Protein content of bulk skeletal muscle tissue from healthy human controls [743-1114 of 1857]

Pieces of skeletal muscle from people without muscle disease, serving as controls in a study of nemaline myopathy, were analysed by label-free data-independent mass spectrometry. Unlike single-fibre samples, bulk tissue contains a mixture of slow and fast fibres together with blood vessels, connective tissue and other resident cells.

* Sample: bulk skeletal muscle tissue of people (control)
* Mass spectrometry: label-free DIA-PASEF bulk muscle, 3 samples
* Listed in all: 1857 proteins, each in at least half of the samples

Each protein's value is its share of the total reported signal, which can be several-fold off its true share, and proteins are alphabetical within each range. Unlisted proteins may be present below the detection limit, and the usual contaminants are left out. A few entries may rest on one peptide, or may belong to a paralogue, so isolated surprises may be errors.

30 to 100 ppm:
gene,accession,name
ABCF1,Q8NE71,ATP-binding cassette sub-family F member 1
ABHD11,Q8NFV4,sn-1-specific diacylglycerol lipase ABHD11
ABLIM2,Q6H8Q1,Actin-binding LIM protein 2
ACADSB,P45954,"Short/branched chain specific acyl-CoA dehydrogenase, mitochondrial"
ACOT13,Q9NPJ3,Acyl-coenzyme A thioesterase 13
ACOT9,Q9Y305,"Acyl-coenzyme A thioesterase 9, mitochondrial"
ACP1,P24666,Low molecular weight phosphotyrosine protein phosphatase
ACSF2,Q96CM8,"Medium-chain acyl-CoA ligase ACSF2, mitochondrial"
ACSL3,O95573,Fatty acid CoA ligase Acsl3
ACSS1,Q9NUB1,"Acetyl-coenzyme A synthetase 2-like, mitochondrial"
ACTN4,O43707,Alpha-actinin-4
ACTR2,P61160,Actin-related protein 2
ACY1,Q03154,Aminoacylase-1
ADIPOQ,Q15848,Adiponectin
AFG3L2,Q9Y4W6,Mitochondrial inner membrane m-AAA protease component AFG3L2
AGO2,Q9UKV8,Protein argonaute-2
AHCYL2,Q96HN2,Adenosylhomocysteinase 3
AIMP2,Q13155,Aminoacyl tRNA synthase complex-interacting multifunctional protein 2
AKR1C2,P52895,Aldo-keto reductase family 1 member C2
AKR1C3,P42330,Aldo-keto reductase family 1 member C3
ALAD,P13716,Delta-aminolevulinic acid dehydratase
ALDH1L1,O75891,Cytosolic 10-formyltetrahydrofolate dehydrogenase
ALDH6A1,Q02252,"Methylmalonate-semialdehyde/malonate-semialdehyde dehydrogenase [acylating], mitochondrial"
ALDH7A1,P49419,Alpha-aminoadipic semialdehyde dehydrogenase
ALDOC,P09972,Fructose-bisphosphate aldolase C
ALYREF,Q86V81,THO complex subunit 4
AMBP,P02760,Protein AMBP
ANXA1,P04083,Annexin A1
ANXA11,P50995,Annexin A11
APCS,P02743,Serum amyloid P-component
APOH,P02749,Beta-2-glycoprotein 1
ARL8B,Q9NVJ2,ADP-ribosylation factor-like protein 8B
ART3,Q13508,Ecto-ADP-ribosyltransferase 3
ASPA,P45381,Aspartoacylase
ATAD1,Q8NBU5,Outer mitochondrial transmembrane helix translocase
ATAD3A,Q9NVI7,ATPase family AAA domain-containing protein 3A
ATOX1,O00244,Copper transport protein ATOX1
BCAT2,O15382,"Branched-chain-amino-acid aminotransferase, mitochondrial"
BGN,P21810,Biglycan
BLVRA,P53004,Biliverdin reductase A
BPGM,P07738,Bisphosphoglycerate mutase
BST2,Q10589,Bone marrow stromal antigen 2
BTF3,P20290,Transcription factor BTF3
BTF3L4,Q96K17,Transcription factor BTF3 homolog 4
C11orf54,Q9H0W9,Ester hydrolase C11orf54
C4A,P0C0L4,Complement C4-A
C8A,P07357,Complement component C8 alpha chain
CAST,P20810,Calpastatin
CCT3,P49368,T-complex protein 1 subunit gamma
CCT4,P50991,T-complex protein 1 subunit delta
CCT5,P48643,T-complex protein 1 subunit epsilon
CCT6A,P40227,T-complex protein 1 subunit zeta
CCT8,P50990,T-complex protein 1 subunit theta
CD36,P16671,Platelet glycoprotein 4
CD44,P16070,CD44 antigen
CD9,P21926,CD9 antigen
CHCHD10,Q8WYQ3,"Coiled-coil-helix-coiled-coil-helix domain-containing protein 10, mitochondrial"
CLIC5,Q9NZA1,Chloride intracellular channel protein 5
CLTC,Q00610,Clathrin heavy chain 1
CMA1,P23946,Chymase
CMPK1,P30085,UMP-CMP kinase
CMYA5,Q8N3K9,Cardiomyopathy-associated protein 5
CNIH4,Q9P003,Protein cornichon homolog 4
COA3,Q9Y2R0,"Cytochrome c oxidase assembly factor 3 homolog, mitochondrial"
COL1A1,P02452,Collagen alpha-1(I) chain
COMT,P21964,Catechol O-methyltransferase
COPS2,P61201,COP9 signalosome complex subunit 2
COPS3,Q9UNS2,COP9 signalosome complex subunit 3
COQ7,Q99807,"NADPH-dependent 3-demethoxyubiquinone 3-hydroxylase, mitochondrial"
COX7A2,P14406,"Cytochrome c oxidase subunit 7A2, mitochondrial"
CRIP2,P52943,Cysteine-rich protein 2
CRKL,P46109,Crk-like protein
CSE1L,P55060,Exportin-2
CSRP1,P21291,Cysteine and glycine-rich protein 1
CUL5,Q93034,Cullin-5
CUTC,Q9NTM9,Copper homeostasis protein cutC homolog
CYB5A,P00167,Cytochrome b5
DARS1,P14868,"Aspartate--tRNA ligase, cytoplasmic"
DCTN1,Q14203,Dynactin subunit 1
DCTPP1,Q9H773,dCTP pyrophosphatase 1
DDX1,Q92499,ATP-dependent RNA helicase DDX1
DDX19A,Q9NUU7,ATP-dependent RNA helicase DDX19A
DDX39B,Q13838,Spliceosome RNA helicase DDX39B
DDX3X,O00571,ATP-dependent RNA helicase DDX3X
DDX3Y,O15523,ATP-dependent RNA helicase DDX3Y
DHRS7,Q9Y394,Dehydrogenase/reductase SDR family member 7
DHRS7B,Q6IAN0,Dehydrogenase/reductase SDR family member 7B
DNAJA2,O60884,DnaJ homolog subfamily A member 2
DNAJA3,Q96EY1,"DnaJ homolog subfamily A member 3, mitochondrial"
DNM2,P50570,Dynamin-2
DPYSL2,Q16555,Dihydropyrimidinase-related protein 2
DYNLL2,Q96FJ2,"Dynein light chain 2, cytoplasmic"
ECPAS,Q5VYK3,Proteasome adapter and scaffold protein ECM29
EEF1A1,P68104,Elongation factor 1-alpha 1
EHD1,Q9H4M9,EH domain-containing protein 1
EIF3H,O15372,Eukaryotic translation initiation factor 3 subunit H
EIF3J,O75822,Eukaryotic translation initiation factor 3 subunit J
EIF3L,Q9Y262,Eukaryotic translation initiation factor 3 subunit L
EIF3M,Q7L2H7,Eukaryotic translation initiation factor 3 subunit M
EIF4G1,Q04637,Eukaryotic translation initiation factor 4 gamma 1
EIF5,P55010,Eukaryotic translation initiation factor 5
ENDOD1,O94919,Endonuclease domain-containing 1 protein
ENSA,O43768,Alpha-endosulfine
EPDR1,Q9UM22,Mammalian ependymin-related protein 1
EPM2A,O95278,Laforin
ESYT1,Q9BSJ8,Extended synaptotagmin-1
F13A1,P00488,Coagulation factor XIII A chain
FASTKD5,Q7L8L6,"FAST kinase domain-containing protein 5, mitochondrial"
FDPS,P14324,Farnesyl pyrophosphate synthase
FECH,P22830,"Ferrochelatase, mitochondrial"
FIS1,Q9Y3D6,Mitochondrial fission 1 protein
FN1,P02751,Fibronectin
FN3K,Q9H479,Fructosamine-3-kinase
FUBP1,Q96AE4,Far upstream element-binding protein 1
FXN,Q16595,"Frataxin, mitochondrial"
GALE,Q14376,UDP-glucose 4-epimerase
GANAB,Q14697,Neutral alpha-glucosidase AB
GARS1,P41250,Glycine--tRNA ligase
GET3,O43681,ATPase GET3
GLRX,P35754,Glutaredoxin-1
GLRX3,O76003,Glutaredoxin-3
GLRX5,Q86SX6,"Glutaredoxin-related protein 5, mitochondrial"
GLUD1,P00367,"Glutamate dehydrogenase 1, mitochondrial"
GOLGA4,Q13439,Golgin subfamily A member 4
GPD2,P43304,"Glycerol-3-phosphate dehydrogenase, mitochondrial"
GPS1,Q13098,COP9 signalosome complex subunit 1
GPX1,P07203,Glutathione peroxidase 1
GPX4,P36969,Phospholipid hydroperoxide glutathione peroxidase GPX4
GRB2,P62993,Growth factor receptor-bound protein 2
GSPT1,P15170,Eukaryotic peptide chain release factor GTP-binding subunit ERF3A
GSR,P00390,"Glutathione reductase, mitochondrial"
H1-0,P07305,Histone H1.0
HDDC2,Q7Z4H3,5'-deoxynucleotidase HDDC2
HDHD2,Q9H0R4,Haloacid dehalogenase-like hydrolase domain-containing protein 2
HDHD5,Q9BXW7,Haloacid dehalogenase-like hydrolase domain-containing 5
HEBP2,Q9Y5Z4,Heme-binding protein 2
HMGB2,P26583,High mobility group protein B2
HNRNPA1,P09651,Heterogeneous nuclear ribonucleoprotein A1
HNRNPA3,P51991,Heterogeneous nuclear ribonucleoprotein A3
HNRNPAB,Q99729,Heterogeneous nuclear ribonucleoprotein A/B
HNRNPD,Q14103,Heterogeneous nuclear ribonucleoprotein D0
HNRNPH2,P55795,Heterogeneous nuclear ribonucleoprotein H2
HNRNPH3,P31942,Heterogeneous nuclear ribonucleoprotein H3
HNRNPM,P52272,Heterogeneous nuclear ribonucleoprotein M
HOMER1,Q86YM7,Homer protein homolog 1
HRG,P04196,Histidine-rich glycoprotein
HSD17B12,Q53GQ0,Very-long-chain 3-oxoacyl-CoA reductase
HSD17B8,Q92506,(3R)-3-hydroxyacyl-CoA dehydrogenase
HSP90B1,P14625,Endoplasmin
IGKV2-30,P06310,Immunoglobulin kappa variable 2-30
IGKV3-20,P01619,Immunoglobulin kappa variable 3-20
IGKV3-7,A0A075B6H7,Probable non-functional immunoglobulin kappa variable 3-7
IGKV3D-11,A0A0A0MRZ8,Immunoglobulin kappa variable 3D-11
IMPDH2,P12268,Inosine-5'-monophosphate dehydrogenase 2
ISOC1,Q96CN7,Isochorismatase domain-containing protein 1
ISOC2,Q96AB3,Isochorismatase domain-containing protein 2
ITGB1,P05556,Integrin beta-1
ITIH1,P19827,Inter-alpha-trypsin inhibitor heavy chain H1
ITIH2,P19823,Inter-alpha-trypsin inhibitor heavy chain H2
ITIH4,Q14624,Inter-alpha-trypsin inhibitor heavy chain H4
ITIH5,Q86UX2,Inter-alpha-trypsin inhibitor heavy chain H5
IVD,P26440,"Isovaleryl-CoA dehydrogenase, mitochondrial"
JPH1,Q9HDC5,Junctophilin-1
JPH2,Q9BR39,Junctophilin-2
JPT1,Q9UK76,Jupiter microtubule associated homolog 1
KNG1,P01042,Kininogen-1
KPNA3,O00505,Importin subunit alpha-4
LAMA2,P24043,Laminin subunit alpha-2
LAMC1,P11047,Laminin subunit gamma-1
LAMTOR5,O43504,Ragulator complex protein LAMTOR5
LDHD,Q86WU2,"Probable D-lactate dehydrogenase, mitochondrial"
LGALS3,P17931,Galectin-3
LGALSL,Q3ZCW2,Galectin-related protein
LMAN1,P49257,Protein ERGIC-53
LMOD3,Q0VAK6,Leiomodin-3
LONP1,P36776,"Lon protease homolog, mitochondrial"
LSS,P48449,Lanosterol synthase
LYPLA1,O75608,Acyl-protein thioesterase 1
MAOA,P21397,Amine oxidase [flavin-containing] A
MAOB,P27338,Amine oxidase [flavin-containing] B
MAP2K1,Q02750,Dual specificity mitogen-activated protein kinase kinase 1
MAP2K3,P46734,Dual specificity mitogen-activated protein kinase kinase 3
MAP3K20,Q9NYL2,Mitogen-activated protein kinase kinase kinase 20
MAPK12,P53778,Mitogen-activated protein kinase 12
MAPRE2,Q15555,Microtubule-associated protein RP/EB family member 2
MAT2A,P31153,S-adenosylmethionine synthase isoform type-2
MBNL1,Q9NR56,Muscleblind-like protein 1
MCCC1,Q96RQ3,"Methylcrotonoyl-CoA carboxylase subunit alpha, mitochondrial"
MFAP4,P55083,Microfibril-associated glycoprotein 4
MRPL12,P52815,Large ribosomal subunit protein bL12m
MT-CO3,P00414,Cytochrome c oxidase subunit 3
MT-ND2,P03891,NADH-ubiquinone oxidoreductase chain 2
MTHFD1,P11586,"C-1-tetrahydrofolate synthase, cytoplasmic"
MTPN,P58546,Myotrophin
MUSTN1,Q8IVN3,Musculoskeletal embryonic nuclear protein 1
MYH13,Q9UKX3,Myosin-13
MYH14,Q7Z406,Myosin-14
MYL12B,O14950,Myosin regulatory light chain 12B
MYL4,P12829,Myosin light chain 4
MYO1C,O00159,Unconventional myosin-Ic
NAMPT,P43490,Nicotinamide phosphoribosyltransferase
NAPRT,Q6XQN6,Nicotinate phosphoribosyltransferase
NAXD,Q8IW45,ATP-dependent (S)-NAD(P)H-hydrate dehydratase
NAXE,Q8NCW5,NAD(P)H-hydrate epimerase
NDUFA11,Q86Y39,NADH dehydrogenase [ubiquinone] 1 alpha subcomplex subunit 11
NDUFA2,O43678,NADH dehydrogenase [ubiquinone] 1 alpha subcomplex subunit 2
NDUFB1,O75438,NADH dehydrogenase [ubiquinone] 1 beta subcomplex subunit 1
NDUFB11,Q9NX14,"NADH dehydrogenase [ubiquinone] 1 beta subcomplex subunit 11, mitochondrial"
NDUFB3,O43676,NADH dehydrogenase [ubiquinone] 1 beta subcomplex subunit 3
NDUFC1,O43677,"NADH dehydrogenase [ubiquinone] 1 subunit C1, mitochondrial"
NDUFV3,P56181,"NADH dehydrogenase [ubiquinone] flavoprotein 3, mitochondrial"
NES,P48681,Nestin
NEXN,Q0ZGT2,Nexilin
NHLRC2,Q8NBF2,NHL repeat-containing protein 2
NIF3L1,Q9GZT8,NIF3-like protein 1
NIT1,Q86X76,Deaminated glutathione amidase
NLRX1,Q86UT6,NLR family member X1
NPEPL1,Q8NDH3,Probable aminopeptidase NPEPL1
NPLOC4,Q8TAT6,Nuclear protein localization protein 4 homolog
NQO2,P16083,Ribosyldihydronicotinamide dehydrogenase [quinone]
NRAP,Q86VF7,Nebulin-related-anchoring protein
NSFL1C,Q9UNZ2,NSFL1 cofactor p47
NTMT1,Q9BV86,N-terminal Xaa-Pro-Lys N-methyltransferase 1
NUTF2,P61970,Nuclear transport factor 2
OCIAD1,Q9NX40,OCIA domain-containing protein 1
OGN,P20774,Mimecan
OPA1,O60313,"Dynamin-like GTPase OPA1, mitochondrial"
OPLAH,O14841,5-oxoprolinase
OTUB1,Q96FW1,Ubiquitin thioesterase OTUB1
PAFAH1B2,P68402,Platelet-activating factor acetylhydrolase IB subunit alpha2
PANK4,Q9NVE7,4'-phosphopantetheine phosphatase
PARVB,Q9HBI1,Beta-parvin
PCCB,P05166,"Propionyl-CoA carboxylase beta chain, mitochondrial"
PDCD6IP,Q8WUM4,Programmed cell death 6-interacting protein
PDIA6,Q15084,Protein disulfide-isomerase A6
PERM1,Q5SV97,PGC-1 and ERR-induced regulator in muscle protein 1
PFDN6,O15212,Prefoldin subunit 6
PGLS,O95336,6-phosphogluconolactonase
PGRMC2,O15173,Membrane-associated progesterone receptor component 2
PLCD4,Q9BRC7,"1-phosphatidylinositol 4,5-bisphosphate phosphodiesterase delta-4"
PLG,P00747,Plasminogen
PLGRKT,Q9HBL7,Plasminogen receptor (KT)
PLIN2,Q99541,Perilipin-2
PLOD1,Q02809,"Procollagen-lysine,2-oxoglutarate 5-dioxygenase 1"
PLPBP,O94903,Pyridoxal phosphate homeostasis protein
PLS3,P13797,Plastin-3
PMPCA,Q10713,Mitochondrial-processing peptidase subunit alpha
PMPCB,O75439,Mitochondrial-processing peptidase subunit beta
POTEE,Q6S8J3,POTE ankyrin domain family member E
PPA2,Q9H2U2,"Inorganic pyrophosphatase 2, mitochondrial"
PPP1R7,Q15435,Protein phosphatase 1 regulatory subunit 7
PPP2CB,P62714,Serine/threonine-protein phosphatase 2A catalytic subunit beta isoform
PPP3CB,P16298,Serine/threonine-protein phosphatase 2B catalytic subunit beta isoform
PRDX4,Q13162,Peroxiredoxin-4
PRKAG1,P54619,5'-AMP-activated protein kinase subunit gamma-1
PROB1,E7EW31,Proline-rich basic protein 1
PRR33,A8MZF0,Proline-rich protein 33
PSMA1,P25786,Proteasome subunit alpha type-1
PSMA2,P25787,Proteasome subunit alpha type-2
PSMA4,P25789,Proteasome subunit alpha type-4
PSMB4,P28070,Proteasome subunit beta type-4
PSMC4,P43686,26S proteasome regulatory subunit 6B
PSMD1,Q99460,26S proteasome non-ATPase regulatory subunit 1
PSMD3,O43242,26S proteasome non-ATPase regulatory subunit 3
PSMD7,P51665,26S proteasome non-ATPase regulatory subunit 7
PSMD8,P48556,26S proteasome non-ATPase regulatory subunit 8
PSME2,Q9UL46,Proteasome activator complex subunit 2
PSMF1,Q92530,Proteasome inhibitor PI31 subunit
PTGES2,Q9H7Z7,Prostaglandin E synthase 2
PTGR1,Q14914,Prostaglandin reductase 1
PTGR2,Q8N8N7,Prostaglandin reductase 2
PTPA,Q15257,Serine/threonine-protein phosphatase 2A activator
PUDP,Q08623,Pseudouridine-5'-phosphatase
QARS1,P47897,Glutamine--tRNA ligase
RAB1B,Q9H0U4,Ras-related protein Rab-1B
RAB21,Q9UL25,Ras-related protein Rab-21
RAB2A,P61019,Ras-related protein Rab-2A
RAB5B,P61020,Ras-related protein Rab-5B
RAC1,P63000,Ras-related C3 botulinum toxin substrate 1
RACK1,P63244,Small ribosomal subunit protein RACK1
RALA,P11233,Ras-related protein Ral-A
RCN1,Q15293,Reticulocalbin-1
RDX,P35241,Radixin
REEP5,Q00765,Receptor expression-enhancing protein 5
RMDN1,Q96DB5,Regulator of microtubule dynamics protein 1
RNPEP,Q9H4A4,Aminopeptidase B
RPA3,P35244,Replication protein A 14 kDa subunit
RPL14,P50914,Large ribosomal subunit protein eL14
RPL17,P18621,Large ribosomal subunit protein uL22
RPL18A,Q02543,Large ribosomal subunit protein eL20
RPL23A,P62750,Large ribosomal subunit protein uL23
RPL24,P83731,Large ribosomal subunit protein eL24
RPL26L1,Q9UNX3,Ribosomal protein uL24-like
RPL31,P62899,Large ribosomal subunit protein eL31
RPL3L,Q92901,Ribosomal protein uL3-like
RPL9,P32969,Large ribosomal subunit protein uL6
RPLP1,P05386,Large ribosomal subunit protein P1
RPN1,P04843,Dolichyl-diphosphooligosaccharide--protein glycosyltransferase subunit 1
RPS13,P62277,Small ribosomal subunit protein uS15
RPS2,P15880,Small ribosomal subunit protein uS5
RPS27L,Q71UM5,Ribosomal protein eS27-like
RPS29,P62273,Small ribosomal subunit protein uS14
RPS3,P23396,Small ribosomal subunit protein uS3
RPS4X,P62701,"Small ribosomal subunit protein eS4, X isoform"
RPS6KA3,P51812,Ribosomal protein S6 kinase alpha-3
RPS8,P62241,Small ribosomal subunit protein eS8
RPSA,P08865,Small ribosomal subunit protein uS2
RTCB,Q9Y3I0,RNA-splicing ligase RtcB homolog
RTN3,O95197,Reticulon-3
RTN4IP1,Q8WWV3,"NAD(P)H oxidoreductase RTN4IP1, mitochondrial"
RTRAF,Q9Y224,"RNA transcription, translation and transport factor protein"
S100A8,P05109,Protein S100-A8
SCO1,O75880,"Protein SCO1 homolog, mitochondrial"
SCP2,P22307,Sterol carrier protein 2
SCRN2,Q96FV2,Secernin-2
SEC23A,Q15436,Protein transport protein Sec23A
SERAC1,Q96JX3,Protein SERAC1
SERBP1,Q8NC51,SERPINE1 mRNA-binding protein 1
SERPINF1,P36955,Pigment epithelium-derived factor
SERPINF2,P08697,Alpha-2-antiplasmin
SERPING1,P05155,Plasma protease C1 inhibitor
SFPQ,P23246,"Splicing factor, proline- and glutamine-rich"
SGCD,Q92629,Delta-sarcoglycan
SH3GLB1,Q9Y371,Endophilin-B1
SLC25A6,P12236,ADP/ATP translocase 3
SLC2A1,P11166,"Solute carrier family 2, facilitated glucose transporter member 1"
SNCA,P37840,Alpha-synuclein
SNTA1,Q13424,Alpha-1-syntrophin
SNTB1,Q13884,Beta-1-syntrophin
SPEG,Q15772,Striated muscle preferentially expressed protein kinase
SPTBN1,Q01082,"Spectrin beta chain, non-erythrocytic 1"
SRI,P30626,Sorcin
SRSF3,P84103,Serine/arginine-rich splicing factor 3
STAC3,Q96MF2,SH3 and cysteine-rich domain-containing protein 3
STIM1,Q13586,Stromal interaction molecule 1
STRAP,Q9Y3F4,Serine-threonine kinase receptor-associated protein
STUB1,Q9UNE7,E3 ubiquitin-protein ligase CHIP
SYNCRIP,O60506,Heterogeneous nuclear ribonucleoprotein Q
SYNJ2BP,P57105,Synaptojanin-2-binding protein
TATDN1,Q6P1N9,Deoxyribonuclease TATDN1
TECR,Q9NZ01,Very-long-chain enoyl-CoA reductase
TIMM8A,O60220,Mitochondrial import inner membrane translocase subunit Tim8 A
TIPRL,O75663,TIP41-like protein
TLN1,Q9Y490,Talin-1
TMEM11,P17152,"Transmembrane protein 11, mitochondrial"
TMEM126A,Q9H061,Transmembrane protein 126A
TMEM143,Q96AN5,Transmembrane protein 143
TMEM205,Q6UW68,Transmembrane protein 205
TMEM43,Q9BTV4,Transmembrane protein 43
TMOD1,P28289,Tropomodulin-1
TMX3,Q96JJ7,Protein disulfide-isomerase TMX3
TMX4,Q9H1E5,Thioredoxin-related transmembrane protein 4
TNS1,Q9HBL0,Tensin-1
TOLLIP,Q9H0E2,Toll-interacting protein
TOMM70,O94826,Mitochondrial import receptor subunit TOM70
TPM4,P67936,Tropomyosin alpha-4 chain
TPPP3,Q9BW30,Tubulin polymerization-promoting protein family member 3
TRAP1,Q12931,"Heat shock protein 75 kDa, mitochondrial"
TRIM54,Q9BYV2,Tripartite motif-containing protein 54
TSN,Q15631,Translin
TUBB2B,Q9BVA1,Tubulin beta-2B chain
UBE2G1,P62253,Ubiquitin-conjugating enzyme E2 G1
UCHL3,P15374,Ubiquitin carboxyl-terminal hydrolase isozyme L3
USO1,O60763,General vesicular transport factor p115
USP5,P45974,Ubiquitin carboxyl-terminal hydrolase 5
VKORC1L1,Q8N0U8,Vitamin K epoxide reductase complex subunit 1-like protein 1
VPS35L,Q7Z3J2,VPS35 endosomal protein-sorting factor-like
VPS4A,Q9UN37,Vacuolar protein sorting-associated protein 4A
VWA8,A3KMH1,von Willebrand factor A domain-containing protein 8
XPO1,O14980,Exportin-1
XRCC6,P12956,X-ray repair cross-complementing protein 6
YWHAB,P31946,14-3-3 protein beta/alpha